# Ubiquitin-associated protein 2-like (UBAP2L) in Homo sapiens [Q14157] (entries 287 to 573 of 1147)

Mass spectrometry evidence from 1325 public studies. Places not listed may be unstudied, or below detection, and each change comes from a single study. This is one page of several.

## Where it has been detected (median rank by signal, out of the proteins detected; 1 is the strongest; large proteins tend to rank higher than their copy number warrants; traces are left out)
* PL45 cells	#610 of 2500 (1 study)
* OECM-1 cells	#1000 of 6700 (1 study)
* CD34+ hematopoietic stem/progenitor cells	#1000 of 7000 (1 study)
* iPSC-derived astrocytes (Homo sapiens with JC polyomavirus)	#1100 of 7600 (1 study)
* JeKo-1 cells	#910 of 5500 (1 study)
* osteoblasts	#1000 of 7100 (1 study)
* SGBS preadipocytes	#630 of 2600 (1 study)
* HT-1080 cells	#880 of 5000 (5 studies, 600 to 1700)
* SW620 cells	#880 of 5000 (6 studies, 600 to 1900)
* Tig120 fibroblasts	#730 of 3500 (1 study)
* ML-2 cells	#940 of 5800 (1 study)
* kidney endothelial cells	#1100 of 8500 (1 study)
* glioblastoma cells	#880 of 5000 (6 studies, 730 to 1400)
* trophectoderm-like cells	#1200 of 8600 (1 study)
* brain endothelial cells	#1200 of 8500 (1 study)
* NLF cells	#750 of 3600 (1 study)
* astrocytes (Homo sapiens with Human immunodeficiency virus 1 with Severe acute respiratory syndrome coronavirus 2)	#940 of 5600 (1 study)
* AC16 cells	#1000 of 6500 (2 studies, 880 to 1100)
* Panc-1 cells	#940 of 5600 (8 studies, middle half 800 to 1100)
* medulloblastoma tumor	#1100 of 8300 (1 study)
* AsPC-1 cells	#800 of 4000 (3 studies, 700 to 920)
* MV4-11 cells	#1000 of 6300 (6 studies, 560 to 1300)
* Caki-1 cells	#660 of 2800 (2 studies, 560 to 770)
* Mast97 cells	#1200 of 8700 (1 study)
* OVCAR-3 cells	#1100 of 7300 (3 studies, 290 to 3300)
* skin fibroblasts	#800 of 3900 (8 studies, middle half 500 to 1200)
* monocyte-derived dendritic cells	#590 of 2100 (1 study)
* A549-ACE2 cells	#960 of 5700 (3 studies, 560 to 1200)
* U251 cells	#940 of 5400 (3 studies, 900 to 1300)
* HGEK-16 gingival keratinocytes (Homo sapiens with Aggregatibacter aphrophilus)	#740 of 3300 (1 study)
* KYSE-270 cells	#1200 of 8300 (1 study)
* blood outgrowth endothelial cells	#1200 of 8300 (1 study)
* KURAMOCHI cells	#920 of 5100 (1 study)
* Ishikawa cells	#950 of 5400 (2 studies, 710 to 1200)
* Huh7 cells (Homo sapiens with MERS coronavirus)	#1100 of 6900 (1 study)
* urothelial tumoroids	#800 of 3800 (1 study)
* Caco-2 cells (Homo sapiens with Severe acute respiratory syndrome coronavirus 2)	#930 of 5100 (4 studies, 700 to 1100)
* VCaP cells	#1000 of 6300 (2 studies, 920 to 1100)
* NCH82 cells	#660 of 2600 (1 study)
* BT-20 cells	#1000 of 6000 (2 studies, 900 to 1100)
* T cells	#830 of 4000 (5 studies, 550 to 1900)
* cortical neurons	#610 of 2200 (1 study)
* THP-1 macrophages	#830 of 4000 (10 studies, middle half 520 to 1200)
* A549 cells (Homo sapiens with Influenza B virus)	#960 of 5300 (1 study)
* SUIT-2 cells	#630 of 2300 (2 studies, 540 to 720)
* HFFF-TERT fibroblasts (Homo sapiens with Human betaherpesvirus 5)	#1100 of 7000 (2 studies, 760 to 1400)
* UPMM3 cells	#750 of 3200 (1 study)
* SW480 and SW620 cells	#800 of 3700 (1 study)
* liver endothelial cells	#1200 of 8400 (1 study)
* LUHMES cells	#920 of 4700 (2 studies, 260 to 1600)
* internal thoracic artery endothelial cells	#740 of 3000 (1 study)
* tumor pericytes	#1000 of 5600 (1 study)
* BT-474 cells	#1000 of 5800 (4 studies, 660 to 1300)
* HGEK-16 gingival keratinocytes (Homo sapiens with Aggregatibacter actinomycetemcomitans)	#780 of 3300 (1 study)
* LN-229 cells	#600 of 2000 (2 studies, 220 to 980)
* UM-UC-3 cells	#870 of 4100 (2 studies, 800 to 940)
* mesenchymal stem cells	#940 of 4800 (4 studies, 450 to 1500)
* lung endothelial cells	#1300 of 8500 (1 study)
* SU-DIPGXIII cells	#700 of 2600 (1 study)
* Huh7 xenograft tumor (Homo sapiens with Mus musculus)	#900 of 4400 (1 study)
* KGN cells	#870 of 4100 (3 studies, 780 to 1200)
* cardiac microtissue	#780 of 3300 (1 study)
* myoblasts (Homo sapiens with Zika virus)	#780 of 3300 (1 study)
* Ramos cells	#920 of 4500 (5 studies, 730 to 1200)
* ARPE-19 cells	#1100 of 6600 (2 studies, 820 to 1400)
* HMEC-1 cells	#790 of 3300 (1 study)
* HFF-1 cells	#940 of 4700 (4 studies, 720 to 1300)
* BE(2)-C cells	#1000 of 5400 (2 studies, 560 to 1500)
* podocytes	#710 of 2700 (2 studies, 700 to 720)
* cartilage chondrocytes	#770 of 3100 (1 study)
* PC-3 cells	#1100 of 6400 (9 studies, middle half 1000 to 1300)
* HL-60 cells	#850 of 3800 (5 studies, 660 to 1400)
* HFF-1 cells (Homo sapiens with Human betaherpesvirus 5)	#980 of 5100 (1 study)
* Huh-7 Lunet cells	#720 of 2700 (1 study)
* HFE cells	#570 of 1700 (1 study)
* aortic endothelial cells	#1100 of 6100 (2 studies, 830 to 1300)
* iPSC-derived neurons	#1100 of 6800 (6 studies, 800 to 2300)
* GAMG cells	#1200 of 7000 (2 studies, 890 to 1400)
* RD cells (Homo sapiens with Enterovirus A71)	#720 of 2600 (1 study)
* KCNR cells	#1300 of 8700 (1 study)
* iPSC-derived myoblasts	#1100 of 5700 (1 study)
* ME-1 cells	#1100 of 5800 (1 study)
* melanoma	#1200 of 7300 (3 studies, 1200 to 2400)
* glioma stem cells	#1200 of 7000 (3 studies, 880 to 4800)
* QBI-293 cells	#1200 of 7000 (1 study)
* A431 cells	#1300 of 7900 (3 studies, 1100 to 1300)
* HMC3 cells	#1300 of 8100 (2 studies, 960 to 1600)
* VM-Cub-1 cells	#690 of 2400 (1 study)
* NB4 cells	#1000 of 4900 (2 studies, 850 to 1100)
* Caki-2 cells	#810 of 3300 (1 study)
* LS174T cells	#980 of 4700 (2 studies, 590 to 1400)
* SW480 cells	#1100 of 6500 (9 studies, middle half 810 to 2300)
* fibroblasts	#1100 of 5700 (6 studies, 650 to 1500)
* THP-1 cells (Homo sapiens with Semliki Forest virus)	#1000 of 4900 (1 study)
* MAST109 cells	#1300 of 8700 (1 study)
* mammary epithelial and breast cancer cell lines	#940 of 4300 (1 study)
* neural stem cells	#1300 of 8400 (2 studies, 1100 to 1500)
* Kasumi-1 cells	#960 of 4500 (3 studies, 360 to 2300)
* H1688 cells	#670 of 2200 (1 study)
* myoblasts	#740 of 2700 (2 studies, 700 to 790)
* iPSC-derived cardiomyocytes	#980 of 4600 (8 studies, middle half 830 to 1200)
* CHME3 cells	#880 of 3800 (1 study)
* HFFF2 cells (Homo sapiens with Human betaherpesvirus 5)	#1200 of 6800 (1 study)
* U-87 MG cells	#1200 of 7400 (3 studies, 670 to 1300)
* EBC-1 cells	#1000 of 5000 (2 studies, 500 to 1600)
* C1R cells	#690 of 2200 (1 study)
* OCI-AML2 cells	#1100 of 5200 (2 studies, 690 to 1400)
* prostate tumor xenograft	#560 of 1500 (1 study)
* pluripotent stem cells	#1100 of 5600 (1 study)
* induced neurons	#1100 of 5900 (5 studies, 770 to 2500)
* DU145 cells	#1200 of 6200 (2 studies, 1100 to 1200)
* cardiac endothelial cells	#1300 of 8400 (1 study)
* LGG275 astrocytoma cells	#1100 of 5300 (1 study)
* stem cell-derived islets	#1000 of 4700 (1 study)
* 786-O cells	#640 of 1900 (2 studies, 540 to 730)
* H4 cells	#1100 of 5100 (1 study)
* testis	#920 of 3900 (2 studies, 680 to 1200)
* HaCaT cells	#930 of 3900 (7 studies, 620 to 1300)
* coronary artery smooth muscle cells	#890 of 3600 (2 studies, 830 to 960)
* PC-3 and PC-3M cells	#760 of 2600 (1 study)
* H4 neuroglioma cells	#880 of 3500 (1 study)
* colorectal cancer organoids	#1200 of 6200 (3 studies, 470 to 2100)
* medulloblastoma	#1300 of 7700 (2 studies, 1100 to 1500)
* A673 cells	#1200 of 5900 (2 studies, 940 to 1400)
* MOLM-13 cells	#1000 of 4800 (4 studies, 550 to 1200)
* MKN cells	#710 of 2200 (1 study)
* dentate gyrus	#1100 of 4900 (1 study)
* A549 cells (Homo sapiens with Human adenovirus C serotype 5)	#1100 of 5600 (1 study)
* midbrain organoids	#1000 of 4400 (2 studies, 690 to 1300)
* NIH:OVCAR-3 cells	#1100 of 4900 (1 study)
* umbilical vein endothelial cells	#980 of 4100 (6 studies, 460 to 1500)
* activated CD4+ T cells	#900 of 3400 (1 study)
* NUGC cells	#730 of 2200 (1 study)
* EA.hy926 cells	#1400 of 7900 (2 studies, 1200 to 1600)
* cortical organoids	#1100 of 4900 (4 studies, 620 to 1600)
* MO3.13 cells	#680 of 2000 (3 studies, 680 to 1300)
* MCF-7 cells	#1000 of 4400 (34 studies, middle half 800 to 1200)
* CD4+ T cells	#1100 of 5200 (4 studies, 880 to 2400)
* H1299 cells	#1300 of 7300 (3 studies, 1000 to 1500)
* ABC-1 cells	#900 of 3300 (1 study)
* skin organoid epidermis	#1300 of 7100 (1 study)
* pancreatic islets	#1100 of 5200 (2 studies, 640 to 1600)
* NCI-H2030 cells	#1200 of 5600 (2 studies, 1000 to 1300)
* HFF-1 cells (Homo sapiens with Monkeypox virus)	#860 of 3000 (1 study)
* iPSC-derived astrocytes	#1300 of 6800 (4 studies, 890 to 1800)
* RCC4 cells	#1300 of 6300 (1 study)
* UPMM2 cells	#860 of 3000 (1 study)
* induced hepatocytes	#1200 of 5900 (1 study)
* PANC-1 and stellate cell co-culture	#740 of 2200 (1 study)
* HFFF-TERT fibroblasts (Homo sapiens with human cytomegalovirus)	#1200 of 5800 (1 study)
* acute myeloid leukemia cells	#1000 of 4300 (1 study)
* brain microvascular endothelial cells	#1100 of 4900 (5 studies, 860 to 1300)
* hCMEC/D3 cells	#1200 of 5500 (2 studies, 890 to 1500)
* spleen	#910 of 3200 (1 study)
* intermediate monocytes	#1000 of 4100 (1 study)
* melanoma tumor	#830 of 2700 (1 study)
* mature monocyte-derived dendritic cells	#990 of 3800 (1 study)
* cortex-derived Silk-Ovarioids	#390 of 580 (1 study)
* hTERT-BJ-5ta fibroblasts	#780 of 2300 (1 study)
* ventricular zone	#820 of 2600 (1 study)
* monocyte-derived mature dendritic cells	#1000 of 3900 (1 study)
* OKF6/TERT1 cells	#1000 of 4100 (1 study)
* Merkel cell carcinoma xenograft tumor (Homo sapiens with Mus musculus)	#1700 of 11000 (1 study)
* DAOY cells	#1200 of 5900 (2 studies, 1100 to 1400)
* diffuse intrinsic pontine glioma cells	#820 of 2600 (1 study)
* SCC61 cells	#930 of 3300 (1 study)
* ovarian carcinoma	#1100 of 4400 (1 study)
* urothelial tumor cells	#990 of 3700 (1 study)
* HEL cells	#1200 of 5500 (1 study)
* cultured cancer cells	#1500 of 8300 (1 study)
* lentoid bodies	#1500 of 8700 (1 study)
* brainstem organoids	#900 of 3000 (1 study)
* OMM2.3 cells	#940 of 3300 (1 study)
* outer foreskin	#400 of 600 (1 study)
* SK-MEL-2 cells	#1300 of 6600 (1 study)
* NUGC-4 cells	#800 of 2300 (1 study)
* SW1710 cells	#830 of 2500 (1 study)
* keratinocytes	#1100 of 4100 (6 studies, 520 to 2800)
* Hs 766T cells	#810 of 2400 (2 studies, 800 to 820)
* cerebral organoids	#1200 of 5400 (9 studies, middle half 980 to 1900)
* WI-38 cells	#830 of 2500 (1 study)
* LPS141 cells	#1400 of 6600 (1 study)
* A549-ACE2 cells (Homo sapiens with Severe acute respiratory syndrome-related coronavirus)	#1300 of 5700 (1 study)
* SK-OV-3 cells	#980 of 3400 (6 studies, 59 to 1400)
* monocyte-derived mature dendritic cells (Homo sapiens with Human alphaherpesvirus 2)	#1000 of 3900 (1 study)
* C-33 A cells	#620 of 1400 (1 study)
* Ewing sarcoma xenograft tumors (Homo sapiens with Mus musculus)	#1300 of 5600 (1 study)
* H1792 cells	#910 of 2900 (1 study)
* iPSC-derived cortical neurons	#1300 of 5500 (2 studies, 760 to 1700)
* MDA-MB-435 cells	#760 of 2000 (1 study)
* air-liquid interface bronchial epithelial cultures (Homo sapiens with Rhinovirus C)	#740 of 1900 (1 study)
* induced regulatory T cells	#1000 of 3500 (1 study)
* articular chondrocytes	#1400 of 7200 (1 study)
* kidney organoids	#1100 of 3800 (2 studies, 950 to 1200)
* JHOC-5 cells	#1400 of 6900 (2 studies, 1200 to 1600)
* macrophages	#1100 of 3900 (1 study)
* endothelial colony forming cells	#1600 of 8300 (1 study)
* imBMEP-A cells	#1000 of 3500 (1 study)
* pancreatic duct-like organoids	#1200 of 5200 (2 studies, 980 to 1500)
* SUP-T1 cells	#900 of 2700 (2 studies, 680 to 1100)
* MKL-1 cells (Homo sapiens with Merkel cell polyomavirus)	#1100 of 3900 (1 study)
* dermal fibroblasts	#1300 of 5300 (10 studies, middle half 850 to 1600)
* peripheral blood leukemia cells	#1300 of 5600 (3 studies, 1200 to 1800)
* frontal lobe	#940 of 3000 (1 study)
* kidney tubules	#1200 of 5000 (1 study)
* CD4+CCR6+ T cells	#1200 of 5000 (1 study)
* HPAF-II cells	#1100 of 3800 (2 studies, 870 to 1300)
* nasal epithelium ALI culture	#1200 of 4300 (1 study)
* foreskin fibroblasts	#960 of 3000 (3 studies, 540 to 1300)
* iPSC-derived microglia	#1400 of 6500 (3 studies, 1200 to 2900)
* mature monocyte-derived dendritic cells (Homo sapiens with human herpesvirus 2)	#1100 of 3800 (1 study)
* H1975 cells	#960 of 3000 (1 study)
* adipose-derived stem cells	#980 of 3100 (1 study)
* bone marrow mesenchymal stromal cells	#1200 of 4800 (2 studies, 950 to 1500)
* pancreatic tumor	#1500 of 7600 (3 studies, 1200 to 1900)
* esophagus	#1200 of 4600 (4 studies, 1000 to 2300)
* hESC-derived organoids	#1500 of 7200 (1 study)
* primary hepatocytes	#1300 of 5400 (2 studies, 300 to 2300)
* HEK293A cells	#1200 of 4400 (1 study)
* mature monocyte-derived dendritic cells (Homo sapiens with human herpesvirus 1)	#1100 of 3800 (1 study)
* peripheral blood AML blasts	#1300 of 5500 (1 study)
* SQ20B cells	#1000 of 3200 (1 study)
* OV81.2 cells	#1500 of 7200 (1 study)
* ovarian tumor	#1600 of 7300 (3 studies, 850 to 2500)
* monocyte-derived mature dendritic cells (Homo sapiens with Human alphaherpesvirus 1)	#1100 of 3900 (1 study)
* LX-2 cells	#1600 of 7300 (2 studies, 1100 to 2000)
* tonsil	#1300 of 5000 (1 study)
* neuroepithelial stem cells	#1000 of 3200 (1 study)
* cortical plate	#930 of 2600 (1 study)
* CFPAC-1 cells	#860 of 2200 (2 studies, 770 to 950)
* glioblastoma stem cells	#1000 of 2900 (2 studies, 670 to 1300)
* bone marrow stromal stem cells	#1100 of 3700 (1 study)
* fibroblasts (Homo sapiens with Human betaherpesvirus 5)	#1500 of 6900 (1 study)
* HK-2 cells	#1300 of 4600 (2 studies, 770 to 1800)
* AML cells	#1400 of 5800 (4 studies, 370 to 1700)
* organotypic epidermis	#1500 of 6700 (1 study)
* nasal epithelium ALI culture (Homo sapiens with Severe acute respiratory syndrome coronavirus 2)	#1200 of 4300 (1 study)
* blood platelets	#1100 of 3700 (2 studies, 1100 to 1200)
* kidney tubulointerstitium	#1500 of 6800 (1 study)
* testicular peritubular cells	#950 of 2600 (2 studies, 630 to 1300)
* iPSC-derived podocytes	#1100 of 3400 (1 study)
* HCC1937 cells	#1200 of 4100 (1 study)
* BEAS-2B cells	#950 of 2500 (3 studies, 580 to 1400)
* Huh7 cells (Homo sapiens with Zika virus)	#800 of 1800 (1 study)
* PSN1 cells	#1800 of 8900 (1 study)
* SNU-387 cells	#1500 of 6300 (2 studies, 1200 to 1800)
* trophoblast stem cells	#1400 of 5200 (2 studies, 680 to 2100)
* CD8+ T cells	#970 of 2600 (3 studies, 710 to 1900)
* liver sinusoidal endothelial cells	#1600 of 6800 (1 study)
* LNCaP-abl cells	#830 of 1900 (1 study)
* menstrual blood-derived mesenchymal stem cells	#680 of 1300 (1 study)
* RMG-1 cells	#960 of 2500 (1 study)
* hippocampal graft (Homo sapiens with Mus musculus)	#1700 of 7600 (1 study)
* HPAC cells	#940 of 2400 (3 studies, 780 to 1100)
* microglia	#1600 of 7200 (1 study)
* HCC827 cells	#1300 of 4500 (2 studies, 370 to 2200)
* breast tumor	#1200 of 3700 (8 studies, middle half 960 to 1400)
* Hs 578T cells	#1500 of 5600 (2 studies, 1200 to 1700)
* OE33 cells	#1300 of 4600 (2 studies, 1300 to 1400)
* AGS cells	#1400 of 5300 (3 studies, 1400 to 1900)
* peripheral blood leukocytes	#1200 of 4100 (1 study)
* bone marrow stromal cells	#1000 of 2800 (2 studies, 1000 to 1100)
* iPSC-derived endothelial cells	#1600 of 6700 (1 study)
* lung	#1200 of 4000 (8 studies, middle half 1100 to 1600)
* Capan-2 cells	#960 of 2400 (3 studies, 780 to 1300)
* skeletal muscle myotubes	#1200 of 3400 (2 studies, 570 to 1700)
* pleura	#1500 of 5500 (1 study)
* NCI-H292 cells	#1500 of 6000 (1 study)
* RH36 cells	#1300 of 4300 (1 study)
* BJ fibroblasts	#1000 of 2500 (1 study)
* pancreatic cancer cells	#1600 of 6300 (3 studies, 830 to 1900)
* MDA-MB-415 cells	#1300 of 4000 (1 study)
* bone marrow mesenchymal progenitor cells	#1200 of 3500 (1 study)
* granulosa cells	#1300 of 4000 (4 studies, 1100 to 1900)
* monocytes	#1100 of 3000 (3 studies, 890 to 1400)
* cardiac organoids	#1500 of 5200 (2 studies, 1300 to 1700)
* T2 cells	#1400 of 4700 (1 study)
* cervical squamous cell carcinoma cells	#1600 of 6300 (1 study)
* endometrium	#1300 of 4000 (1 study)
* pluripotent stem cell-derived neurons	#1300 of 4100 (1 study)
* skeletal muscle fibers	#1100 of 2800 (2 studies, 790 to 1400)
* pancreatic β-like cell spheroids	#1000 of 2400 (1 study)
* SK-HEP-1 cells	#1300 of 3600 (1 study)
* QH cells	#1200 of 3500 (1 study)
* conventional CD4+ T cells	#1100 of 3000 (1 study)
* white matter	#1800 of 6900 (1 study)
* H441 cells	#1800 of 7600 (3 studies, 1300 to 2000)